== Homo sapiens ISOC2 – Isochorismatase domain-containing protein 2 (entries 1 to 248 of 746) ==

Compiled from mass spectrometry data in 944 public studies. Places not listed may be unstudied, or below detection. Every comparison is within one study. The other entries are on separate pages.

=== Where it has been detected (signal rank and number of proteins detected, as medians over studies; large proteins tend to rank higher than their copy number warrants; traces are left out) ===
- prostate tumor orthograft (Homo sapiens with Mus musculus) | #97 of 3000 (1 study)
- prostate cancer organoids | #250 of 7100 (1 study)
- hepatocyte-like cells | #280 of 3300 (1 study)
- right ventricle myocardium | #330 of 2600 (1 study)
- 2-cell embryo | #510 of 6100 (1 study)
- epithelial cells | #350 of 2900 (1 study)
- hepatic progenitor cells | #390 of 3400 (1 study)
- H1975 cells | #380 of 3000 (1 study)
- germinal vesicle oocytes | #530 of 6000 (1 study)
- skin tumor | #560 of 6500 (1 study)
- primary hepatocytes | #500 of 4900 (3 studies, 410 to 630)
- intestine | #360 of 2600 (1 study)
- left atrium | #520 of 5300 (1 study)
- blastocyst | #570 of 5800 (1 study)
- hepatocyte spheroids | #430 of 3200 (3 studies, 250 to 510)
- hepatocytes | #450 of 3500 (7 studies, 190 to 1100)
- type 2 skeletal muscle fibers | #340 of 1900 (1 study)
- bone marrow plasma cells | #490 of 3900 (1 study)
- NCI-H660 cells | #770 of 9500 (1 study)
- anterior lens capsule | #620 of 5500 (1 study)
- left ventricle myocardium | #450 of 2700 (2 studies, 350 to 550)
- adrenal medulla | #430 of 2400 (1 study)
- cultured adipocytes | #690 of 6000 (1 study)
- jejunal enterocytes | #700 of 6200 (1 study)
- kidney cortex | #650 of 4600 (2 studies, 530 to 770)
- kidney tubulointerstitium | #790 of 6800 (1 study)
- glioblastoma primary cells | #540 of 3200 (1 study)
- induced hepatocytes | #800 of 5900 (1 study)
- left ventricle | #750 of 5000 (5 studies, 600 to 910)
- MelJuSo cells | #860 of 6700 (1 study)
- LNCaP cells | #750 of 5000 (8 studies, middle half 650 to 1100)
- occipital cortex | #660 of 3800 (1 study)
- prostate | #540 of 2500 (1 study)
- HepAD38 cells | #710 of 4400 (1 study)
- right atrial appendage | #680 of 3900 (1 study)
- kidney | #540 of 2500 (9 studies, middle half 410 to 780)
- type 1 skeletal muscle fibers | #480 of 1900 (1 study)
- myospheres | #560 of 2500 (1 study)
- occipital artery | #730 of 4200 (1 study)
- skin organoid epidermis | #960 of 7100 (1 study)
- liver | #800 of 4700 (20 studies, middle half 610 to 1400)
- HepaRG cells | #550 of 2200 (3 studies, 420 to 650)
- sperm | #680 of 3300 (6 studies, 150 to 2000)
- H4 cells | #850 of 5100 (1 study)
- meningioma | #400 of 1100 (1 study)
- semen | #520 of 1800 (1 study)
- QBI-293 cells | #1000 of 7000 (1 study)
- paraganglioma | #720 of 3500 (1 study)
- adipose-derived stem cells | #690 of 3100 (1 study)
- MDA-MB-415 cells | #790 of 4000 (1 study)
- pancreatic islets | #1100 of 6900 (1 study)
- right atrium | #950 of 5200 (2 studies, 510 to 1400)
- peripheral blood AML blasts | #980 of 5500 (1 study)
- parietal cortex | #810 of 3700 (1 study)
- intestinal epithelial cell monolayers | #1000 of 5500 (1 study)
- cerebellum | #790 of 3300 (3 studies, 720 to 870)
- jejunal mucosa | #1100 of 6400 (1 study)
- oocytes | #610 of 1900 (1 study)
- CD34+ hematopoietic stem/progenitor cells | #1200 of 7000 (1 study)
- SK-BR-3 cells | #820 of 3200 (1 study)
- PeTa cells | #890 of 3700 (1 study)
- SK-MEL-239 cells | #1000 of 4700 (1 study)
- colon mucosa | #930 of 3700 (4 studies, 570 to 2800)
- UPMM3 cells | #860 of 3200 (1 study)
- heart left ventricle | #1000 of 4300 (4 studies, 610 to 2000)
- endometrium | #970 of 4000 (1 study)
- OE19 cells | #880 of 3200 (1 study)
- C3A cells | #910 of 3400 (1 study)
- interventricular septum | #1200 of 5400 (1 study)
- temporal artery | #1000 of 4200 (1 study)
- patient-derived tumoroids | #1300 of 6600 (1 study)
- ovarian tumor | #1400 of 7300 (3 studies, 1100 to 1700)
- white matter | #960 of 3600 (3 studies, 920 to 3000)
- amygdala | #660 of 1700 (1 study)
- iPSC-derived cardiomyocytes | #1200 of 6000 (7 studies, 720 to 1900)
- choroid plexus organoids | #1300 of 6300 (1 study)
- HMy2.C1R cells | #1400 of 7700 (1 study)
- dentate gyrus | #1100 of 4900 (1 study)
- acute myeloid leukemia cells | #1100 of 4300 (1 study)
- mature monocyte-derived dendritic cells (Homo sapiens with human herpesvirus 2) | #1000 of 3800 (1 study)
- frontal cortex | #1000 of 3700 (5 studies, 770 to 1600)
- MCF7-TR cells | #940 of 3100 (1 study)
- organotypic epidermis | #1400 of 6700 (1 study)
- HBLAK cells | #830 of 2400 (1 study)
- microglia | #1500 of 7200 (1 study)
- placenta | #870 of 2500 (1 study)
- VCaP cells | #1400 of 6300 (2 studies, 1200 to 1600)
- MEG-01 cells | #1500 of 7400 (1 study)
- olfactory bulb | #920 of 2700 (1 study)
- cardiac organoids | #1300 of 5200 (2 studies, 760 to 1800)
- stem cell-derived cardiomyocyte aggregates | #1100 of 4000 (1 study)
- temporal lobe | #1100 of 3800 (1 study)
- Huh7 xenograft tumor (Homo sapiens with Mus musculus) | #1200 of 4400 (1 study)
- H226 cells | #1000 of 3100 (1 study)
- anus | #920 of 2600 (1 study)
- WaGa cells (Homo sapiens with Merkel cell polyomavirus) | #1200 of 4200 (1 study)
- cardiac microtissue | #1000 of 3300 (1 study)
- colorectal tumor | #1300 of 5100 (4 studies, 760 to 3600)
- thyroid | #840 of 2000 (2 studies, 560 to 1100)
- SW1463 cells | #1700 of 8600 (1 study)
- high-grade glioma | #1300 of 4600 (1 study)
- colorectal cancer organoids | #1500 of 6400 (1 study)
- enteroids | #1500 of 6300 (1 study)
- small airway | #980 of 2600 (1 study)
- medulla oblongata | #1000 of 2900 (1 study)
- skeletal muscle myotubes | #1100 of 3400 (2 studies, 980 to 1300)
- subcutaneous adipose tissue | #1200 of 3900 (3 studies, 620 to 2700)
- brain | #1300 of 4900 (4 studies, 1000 to 2400)
- glioma stem cells | #1600 of 7000 (3 studies, 1200 to 2500)
- COR-L24 cells | #1800 of 8500 (1 study)
- H292 cells | #790 of 1700 (1 study)
- seminal vesicle | #830 of 1800 (1 study)
- HCC1937 cells | #1200 of 4100 (1 study)
- Panc-1 cells | #1500 of 5900 (7 studies, 540 to 3300)
- DKFZ-BT66 cells | #1500 of 5700 (1 study)
- peripheral blood leukemia cells | #1500 of 5600 (3 studies, 930 to 1500)
- SCC-25 cells | #1100 of 3300 (1 study)
- diffuse intrinsic pontine glioma cells | #1000 of 2600 (1 study)
- mobilized peripheral blood CD34+ cells | #1800 of 8300 (1 study)
- rectal cancer | #1300 of 4000 (1 study)
- intestinal organoid monolayers (Homo sapiens with microbial community) | #1600 of 6300 (1 study)
- LS174T cells | #1400 of 4700 (2 studies, 540 to 2200)
- bile duct | #1400 of 4600 (1 study)
- thoracic aorta | #1700 of 6800 (1 study)
- teratoma | #1200 of 3400 (1 study)
- monocyte-derived mature dendritic cells (Homo sapiens with Human alphaherpesvirus 2) | #1300 of 3900 (1 study)
- patient-derived glioblastoma cells | #1300 of 4100 (1 study)
- HepG2 cells | #1600 of 6400 (18 studies, middle half 730 to 2800)
- duodenum | #790 of 1500 (1 study)
- adipocytes | #1300 of 3700 (2 studies, 680 to 1800)
- HEL cells | #1500 of 5500 (1 study)
- iPSC-derived macrophages | #1500 of 5300 (3 studies, 780 to 2500)
- pancreas | #1200 of 3600 (4 studies, 900 to 1700)
- Tig120 fibroblasts | #1200 of 3500 (1 study)
- U-87 MG cells | #1800 of 7400 (3 studies, 990 to 2900)
- BT12 cells | #1000 of 2400 (1 study)
- skin-derived mast cells | #1300 of 4100 (1 study)
- honeycomb cyst airway | #1200 of 3500 (1 study)
- left atrial appendage | #990 of 2200 (1 study)
- pluripotent stem cells | #1600 of 5600 (1 study)
- air-liquid interface bronchial epithelial cultures (Homo sapiens with Rhinovirus C) | #930 of 1900 (1 study)
- retina | #1400 of 4100 (2 studies, 610 to 2100)
- pancreatic cancer cell lines | #1300 of 3500 (1 study)
- adrenal gland | #1700 of 6300 (3 studies, 1500 to 2000)
- exocrine pancreas | #1600 of 5800 (2 studies, 1000 to 2200)
- leukemic stem/progenitor cells | #1900 of 7800 (1 study)
- AMO-1 cells | #1400 of 3900 (2 studies, 970 to 1700)
- MCF-7 cells | #1500 of 4600 (28 studies, middle half 1000 to 2200)
- chronic lymphocytic leukemia cells | #1300 of 3800 (3 studies, 1100 to 1500)
- iPSC-derived midbrain dopaminergic neurons | #1800 of 6800 (2 studies, 1700 to 1900)
- brown adipocytes | #1200 of 3100 (1 study)
- skeletal muscle | #1000 of 2200 (15 studies, middle half 800 to 1400)
- articular chondrocytes | #1900 of 7200 (1 study)
- UPMM2 cells | #1200 of 3000 (1 study)
- peripheral blood leukocytes | #1400 of 4100 (1 study)
- H1944 cells | #1100 of 2700 (1 study)
- PC-3 cells | #1700 of 6000 (8 studies, middle half 1200 to 1900)
- myocardium | #1200 of 2800 (1 study)
- pancreatic ductal adenocarcinoma xenograft (Homo sapiens with Mus musculus) | #1200 of 2800 (1 study)
- ChiPS4 cells | #1400 of 3900 (1 study)
- liver endothelial cells | #2100 of 8400 (1 study)
- OPM-2 cells | #2000 of 8100 (1 study)
- epithelium overlying fibroblastic foci | #1100 of 2500 (1 study)
- 22Rv1 cells | #1600 of 5100 (8 studies, middle half 1400 to 2000)
- lung tumor | #1500 of 4100 (4 studies, 1300 to 2000)
- Huh-7 Lunet cells | #1200 of 2700 (1 study)
- OVCAR-3 cells | #2100 of 8700 (2 studies, 1100 to 3200)
- naive T cells | #1700 of 5400 (1 study)
- iPS cells | #1400 of 3800 (4 studies, 1300 to 2500)
- induced pluripotent stem cells | #2000 of 7500 (18 studies, middle half 1400 to 2900)
- RPMI-8226 cells | #1800 of 6200 (2 studies, 560 to 3100)
- cancer-associated fibroblasts | #1900 of 6700 (2 studies, 1600 to 2300)
- heart | #1300 of 3100 (4 studies, 590 to 1800)
- SK-N-BE(2)-C cells | #1600 of 4700 (1 study)
- SK-N-SH cells | #1300 of 3300 (1 study)
- monocyte-derived mature dendritic cells (Homo sapiens with Human alphaherpesvirus 1) | #1500 of 3900 (1 study)
- cortical neurons | #1100 of 2200 (1 study)
- alveoli | #880 of 1400 (1 study)
- BE(2)-C cells | #1700 of 5400 (2 studies, 1200 to 2300)
- BJ fibroblasts | #1200 of 2500 (1 study)
- Huh1 cells | #1800 of 5900 (2 studies, 1500 to 2100)
- H460 cells | #1600 of 4800 (2 studies, 1500 to 1700)
- MM.1S cells | #1800 of 5600 (8 studies, middle half 1500 to 2300)
- cardiac endothelial cells | #2200 of 8400 (1 study)
- blood outgrowth endothelial cells | #2200 of 8300 (1 study)
- CD34+ bone marrow cells | #1500 of 4100 (1 study)
- CD8+ T cells | #1300 of 2900 (1 study)
- mesenchymal stem cells | #1700 of 5100 (4 studies, 910 to 2800)
- monocyte-derived mature dendritic cells | #1500 of 3900 (1 study)
- AsPC-1 cells | #1800 of 5300 (2 studies, 1300 to 2200)
- liver metastasis | #2000 of 7000 (1 study)
- dermal interstitial fluid | #870 of 1300 (1 study)
- THP-1 macrophages | #1600 of 4300 (4 studies, 1000 to 2800)
- aortic valve | #1500 of 3800 (1 study)
- middle temporal gyrus | #1400 of 3200 (1 study)
- Ishikawa cells | #1500 of 3900 (1 study)
- glioblastoma stem cells | #1300 of 2900 (2 studies, 810 to 1900)
- femoral artery | #1500 of 3600 (1 study)
- A-498 cells | #1800 of 5300 (2 studies, 1200 to 2400)
- endothelial colony forming cells | #2300 of 8300 (1 study)
- HFFF-TERT fibroblasts (Homo sapiens with human cytomegalovirus) | #1900 of 5800 (1 study)
- HMEC-1 cells | #1400 of 3300 (1 study)
- LM3 cells | #1800 of 5300 (1 study)
- Huh7 cells (Homo sapiens with Dengue virus) | #1100 of 1800 (1 study)
- neural progenitor cells | #2000 of 6700 (2 studies, 1800 to 2300)
- thyroid gland | #1600 of 4100 (2 studies, 1300 to 1900)
- lymphoma cell lines | #2400 of 9100 (1 study)
- KYSE-270 cells | #2300 of 8300 (1 study)
- NCI-H292 cells | #1100 of 2000 (1 study)
- mature monocyte-derived dendritic cells | #1600 of 3800 (1 study)
- T-47D cells | #1500 of 3300 (4 studies, 970 to 2600)
- H441 cells | #2200 of 7700 (2 studies, 1700 to 2700)
- AML blasts | #1900 of 5800 (2 studies, 1300 to 2600)
- gastric cancer cell lines | #2200 of 7500 (1 study)
- low-grade serous ovarian carcinoma cell lines | #1900 of 5500 (1 study)
- jejunal enteroids | #2100 of 6700 (1 study)
- mature monocyte-derived dendritic cells (Homo sapiens with human herpesvirus 1) | #1600 of 3800 (1 study)
- colon | #1700 of 4400 (7 studies, 390 to 2600)
- lung adenocarcinoma cells | #2100 of 7100 (2 studies, 2000 to 2300)
- KURAMOCHI cells | #1800 of 5100 (1 study)
- brainstem organoids | #1400 of 3000 (1 study)
- bone marrow mesenchymal progenitor cells | #1500 of 3500 (1 study)
- MV4-11 cells | #2000 of 6300 (6 studies, 840 to 2700)
- memory T cells | #1900 of 5500 (1 study)
- internal thoracic artery endothelial cells | #1400 of 3000 (1 study)
- K562 cells | #2000 of 5900 (19 studies, middle half 1400 to 2700)
- induced neurons | #2100 of 6800 (4 studies, 1900 to 6500)
- sensorimotor cortex | #1500 of 3200 (1 study)
- dermal fibroblasts | #2000 of 5900 (5 studies, 1700 to 3900)
- olfactory neuroepithelial cells | #1400 of 2900 (1 study)
- OCI-Ly1 cells | #2300 of 7900 (1 study)
- breast tumor | #1600 of 3900 (4 studies, 520 to 4000)
- ReN-derived astrocytes | #1300 of 2300 (1 study)
- MDA-MB-468 cells | #1900 of 5400 (4 studies, 1200 to 3900)
- premotor cortex | #1600 of 3700 (1 study)
- double-positive cells | #2000 of 5800 (1 study)
- HEK293 cells | #2200 of 6700 (34 studies, middle half 1500 to 3200)
- LP-1 cells | #2400 of 8100 (1 study)
- granulosa cells | #1600 of 3400 (3 studies, 1300 to 1700)
- muscle-tendon tissue | #1500 of 3000 (1 study)
- embryonic stem cells | #2300 of 7100 (6 studies, 950 to 5700)
- ovary | #1600 of 3600 (2 studies, 1400 to 1800)
- NUGC cells | #1300 of 2200 (1 study)
- RPE1 cells | #1400 of 2900 (1 study)
- PANC-1 and stellate cell co-culture | #1200 of 2000 (1 study)
- BT-474 cells | #2400 of 8000 (2 studies, 2200 to 2700)
- SK-N-SH cells (Homo sapiens with West Nile virus) | #1500 of 3200 (1 study)
- Calu-3 cells | #2300 of 7400 (2 studies, 1700 to 3000)